clone 2.45 Large proline-rich protein BAG6, Drosophila melanogaster [M9ND57]

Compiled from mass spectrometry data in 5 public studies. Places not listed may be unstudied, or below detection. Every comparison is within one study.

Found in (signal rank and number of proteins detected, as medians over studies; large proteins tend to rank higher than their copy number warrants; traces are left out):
testis: #400 of 5700 (1 study)
S2 cells (Drosophila melanogaster with Cricket paralysis virus): #890 of 1400 (1 study)
head: #2400 of 3800 (1 study)

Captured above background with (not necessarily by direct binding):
Armi KA mutant IP vs control IP, in immunoprecipitates from DTME-crosslinked ovaries of Drosophila melanogaster: 8.4x (n=3)
FLAG-dIntS13 wild-type pull-down vs naive cells pull-down, in anti-FLAG pull-downs from nuclear extracts of Drosophila S2 cells: quantified only in dIntS13 wild type (n=3)